# RNA-bound proteome of patient-derived human osteosarcoma cells: UV-crosslinked versus non-crosslinked RNA interactome capture

Cells from four patient-derived osteosarcoma cultures, some expanded through xenografts in mice, were irradiated with 254 nm UV light to crosslink proteins to RNA, or left unirradiated as a control. Polyadenylated RNA and the proteins bound to it were captured on LNA oligo(dT) beads under denaturing conditions (eRIC), released with RNases and quantified by TMT labelling. Proteins enriched after crosslinking are candidate direct RNA-binding proteins.

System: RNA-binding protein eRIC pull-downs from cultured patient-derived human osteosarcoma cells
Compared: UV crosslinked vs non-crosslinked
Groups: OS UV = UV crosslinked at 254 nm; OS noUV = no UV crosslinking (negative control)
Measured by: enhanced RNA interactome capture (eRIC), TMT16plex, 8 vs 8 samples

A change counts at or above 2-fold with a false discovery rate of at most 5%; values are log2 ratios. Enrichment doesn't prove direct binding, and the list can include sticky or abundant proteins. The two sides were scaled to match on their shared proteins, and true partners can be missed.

Of 784 proteins tested, 67 were enriched.

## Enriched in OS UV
gene	protein name	log2 ratio	replicates agreeing
MSI2	RNA-binding protein Musashi homolog 2	+3.3	8/8
MRPL37	Large ribosomal subunit protein mL37	+2.5	8/8
MRPL1	Large ribosomal subunit protein uL1m	+2.3	8/8
DDX3X	ATP-dependent RNA helicase DDX3X	+2.0	8/8
RPL18A	60S ribosomal protein L18a	+2.0	8/8
ZCCHC3	Zinc finger CCHC domain-containing protein 3	+1.9	8/8
PATL1	Protein PAT1 homolog 1	+1.9	8/8
LSM14B	Protein LSM14 homolog B	+1.9	8/8
HNRNPD	Heterogeneous nuclear ribonucleoprotein D0	+1.8	8/8
USP10	Ubiquitin carboxyl-terminal hydrolase 10	+1.7	8/8
ZNF277	Zinc finger protein 277	+1.7	8/8
PTBP2	Polypyrimidine tract-binding protein 2	+1.6	8/8
AKAP8	A-kinase anchor protein 8	+1.6	8/8
SF3A3	Splicing factor 3A subunit 3	+1.6	8/8
HNRNPAB	Heterogeneous nuclear ribonucleoprotein A/B	+1.6	8/8
STRAP	Serine-threonine kinase receptor-associated protein	+1.5	8/8
MYEF2	Myelin expression factor 2	+1.5	8/8
EIF3G	Eukaryotic translation initiation factor 3 subunit G	+1.5	8/8
TNPO1	Transportin-1	+1.4	8/8
TRA2B	Transformer-2 protein homolog beta	+1.4	8/8
ILF2	Interleukin enhancer-binding factor 2	+1.4	8/8
SRSF6	Serine/arginine-rich splicing factor 6	+1.4	8/8
POLRMT	DNA-directed RNA polymerase, mitochondrial	+1.4	8/8
HNRNPC	Heterogeneous nuclear ribonucleoproteins C1/C2	+1.4	8/8
KPNA2	Importin subunit alpha-1	+1.4	8/8
SRSF7	Serine/arginine-rich-splicing factor 7	+1.4	8/8
RBMS2	RNA-binding motif, single-stranded-interacting protein 2	+1.4	6/8
RPS3	40S ribosomal protein S3	+1.4	8/8
RPUSD4	Pseudouridylate synthase RPUSD4, mitochondrial	+1.3	8/8
RNMT	mRNA cap guanine-N(7) methyltransferase	+1.3	7/8
RAVER1	Ribonucleoprotein PTB-binding 1	+1.3	8/8
VIRMA	Protein virilizer homolog	+1.3	7/8
MEX3C	RNA-binding E3 ubiquitin-protein ligase MEX3C	+1.3	8/8
PTCD3	Small ribosomal subunit protein mS39	+1.3	8/8
RPS15	40S ribosomal protein S15	+1.3	8/8
G3BP2	Ras GTPase-activating protein-binding protein 2	+1.3	8/8
PUM1	Pumilio homolog 1	+1.3	8/8
SSB	Lupus La protein	+1.3	8/8
EIF4A1	Eukaryotic initiation factor 4A-I	+1.2	8/8
TBRG4	FAST kinase domain-containing protein 4	+1.2	8/8
LRPPRC	Leucine-rich PPR motif-containing protein, mitochondrial	+1.2	8/8
QKI	KH domain-containing RNA-binding protein QKI	+1.2	8/8
FASTKD2	FAST kinase domain-containing protein 2, mitochondrial	+1.2	8/8
RPL22	60S ribosomal protein L22	+1.2	7/8
SRSF5	Serine/arginine-rich splicing factor 5	+1.2	8/8
SYNCRIP	Heterogeneous nuclear ribonucleoprotein Q	+1.2	8/8
EIF4A3	Eukaryotic initiation factor 4A-III	+1.2	8/8
ANKHD1	Ankyrin repeat and KH domain-containing protein 1	+1.2	8/8
AKAP8L	A-kinase anchor protein 8-like	+1.1	8/8
PNO1	RNA-binding protein PNO1	+1.1	8/8
MRPL28	39S ribosomal protein L28, mitochondrial	+1.1	8/8
MKRN2	Probable E3 ubiquitin-protein ligase makorin-2	+1.1	8/8
NXF1	Nuclear RNA export factor 1	+1.1	8/8
EIF3A	Eukaryotic translation initiation factor 3 subunit A	+1.1	8/8
ZCCHC8	Zinc finger CCHC domain-containing protein 8	+1.1	8/8
H4C1	Histone H4	+1.1	7/8
DHX9	ATP-dependent RNA helicase A	+1.1	8/8
CIRBP	Cold-inducible RNA-binding protein	+1.1	7/8
FUBP3	Far upstream element-binding protein 3	+1.1	8/8
U2AF2	Splicing factor U2AF 65 kDa subunit	+1.0	8/8
CNOT4	CCR4-NOT transcription complex subunit 4	+1.0	8/8
RC3H1	Roquin-1	+1.0	8/8
R3HDM1	R3H domain-containing protein 1	+1.0	7/8
KIF1C	Kinesin-like protein KIF1C	+1.0	7/8
IGF2BP3	Insulin-like growth factor 2 mRNA-binding protein 3	+1.0	8/8
DDX5	Probable ATP-dependent RNA helicase DDX5	+1.0	8/8
RBM12	RNA-binding protein 12	+1.0	8/8

The most strongly enriched protein is the stem-cell RNA-binding protein MSI2. Next to it are mitochondrial ribosome, transcription and RNA-modification proteins (MRPL37, MRPL1, POLRMT, RPUSD4), mRNA decay and storage factors (PATL1, LSM14B, DDX3X, CNOT4) and SR splicing factors. The eight replicates are two cultures from each of four patients, so the test pools tumours that may differ from one another.